Enpp1, Ectonucleotide pyrophosphatase/phosphodiesterase family member 1 in Rattus norvegicus

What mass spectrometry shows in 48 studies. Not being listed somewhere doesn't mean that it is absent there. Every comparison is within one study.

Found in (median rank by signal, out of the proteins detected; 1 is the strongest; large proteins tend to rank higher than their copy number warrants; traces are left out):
cardiomyocyte-neuron co-culture — no. 340 of 2500 (1 study)
cochlea — no. 400 of 2000 (1 study)
C6 cells — no. 260 of 770 (1 study)
bone marrow mesenchymal stromal cells — no. 900 of 7300 (1 study)
trigeminal ganglion — no. 790 of 4800 (1 study)
cardiac fibroblasts — no. 730 of 2800 (1 study)
biotube graft — no. 670 of 1600 (1 study)
liver — no. 1000 of 3400 (11 studies, middle half 810 to 1200)
Sertoli cells — no. 1300 of 4400 (1 study)
cerebral cortex — no. 1300 of 3900 (1 study)
primary hepatocytes — no. 1100 of 2200 (1 study)
glomerulus — no. 1900 of 6200 (1 study)
prostate — no. 1600 of 3900 (1 study)
kidney — no. 1900 of 5100 (5 studies, 1500 to 3100)
kidney tubules — no. 2100 of 5900 (1 study)
heart — no. 2100 of 4600 (5 studies, 1100 to 3600)
ovary — no. 1600 of 2400 (1 study)
lung — no. 2800 of 7600 (2 studies, 2800 to 2900)
heart left ventricle — no. 2100 of 3600 (2 studies, 1700 to 2400)
cardiomyocytes — no. 2200 of 4000 (3 studies, 1100 to 2500)
neurointermediate lobe of pituitary — no. 3000 of 7400 (2 studies, 2800 to 3300)
left atrium — no. 2800 of 5600 (1 study)
spermatocytes — no. 2500 of 4300 (1 study)
right atrium — no. 2900 of 5700 (1 study)
left ventricle — no. 2900 of 5400 (1 study)
right ventricle — no. 3000 of 5300 (1 study)
submandibular gland — no. 2900 of 4700 (1 study)
frontal cortex — no. 3500 of 6700 (1 study)
spermatids — no. 2800 of 4200 (1 study)
spinal cord — no. 3500 of 5500 (2 studies, 2700 to 4300)
INS-1E cells — no. 5600 of 10000 (1 study)

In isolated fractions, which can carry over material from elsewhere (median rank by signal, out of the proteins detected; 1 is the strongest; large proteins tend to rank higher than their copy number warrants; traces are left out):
L6 myoblasts, membranes — no. 480 of 6200 (1 study)
cardiomyocytes, membranes and myofilaments — no. 300 of 1500 (1 study)

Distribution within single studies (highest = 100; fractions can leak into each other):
microvascular fragment spheroids 100, angiotumoroids 14

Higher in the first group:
neonatal rat ventricular myocytes in culture; Tbx18 transduction vs GFP transduction: 1.5-fold (n=5)

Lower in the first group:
angiotumoroids of primary rat breast tumor cells co-cultured with adipose-derived microvascular fragments in low-attachment culture vs spheroids of rat adipose-derived microvascular fragments grown in low-attachment culture; angiotumoroid (tumor cells plus microvascular fragments) vs microvascular fragment spheroid: 6.6-fold (n=4)
hippocampus of 8.5-month-old male rats; NHE6 knockout vs wild type: 1.3-fold (n=7)
membrane-enriched fraction of rat L6 myoblast cell line differentiated into myotubes; 1 day of differentiation vs undifferentiated myoblasts: 1.6-fold (n=3)
membrane-enriched fraction of rat L6 myoblast cell line differentiated into myotubes; 3 days of differentiation vs undifferentiated myoblasts: 2.1-fold (n=3)
membrane-enriched fraction of rat L6 myoblast cell line differentiated into myotubes; 7-day myotubes vs undifferentiated myoblasts: 3-fold (n=3)
liver of male Sprague-Dawley rats; pork protein diet vs casein diet: 2.2-fold (n=10)
liver of adult female Wistar rats; pregnancy (day 18 of gestation) vs non-pregnant: 1.6-fold (n=7)

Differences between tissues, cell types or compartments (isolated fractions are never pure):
Rattus norvegicus; C6 glioma cells vs astrocytes: quantified only in C6 glioma (n=11)
Rattus norvegicus; cardiac fibroblasts vs cardiomyocytes: 1.6-fold higher (n=3)
Rattus norvegicus INS-1E cells; cytoplasm vs total lysate: 5.8-fold lower (n=3)
Rattus norvegicus INS-1E cells; nucleus vs total lysate: 1.7-fold higher (n=3)
Rattus norvegicus; liver vs brain: 6.4-fold higher (n=8, technical repeats)
Rattus norvegicus; testis vs liver, both fresh frozen: quantified only in liver frozen (n=4)